BcDNA:SD01241 FI14214p, Drosophila melanogaster [Q9VIJ3]

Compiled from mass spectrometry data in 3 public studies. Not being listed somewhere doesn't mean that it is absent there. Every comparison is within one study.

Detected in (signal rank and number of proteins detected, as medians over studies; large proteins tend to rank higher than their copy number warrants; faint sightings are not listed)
- head	#1900 of 5100 (2 studies, 1800 to 2000)
- prepupa	#2900 of 6900 (1 study)

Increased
- Drosophila melanogaster prepupae | Lsp2 knockdown vs control | 1.5x (n=6)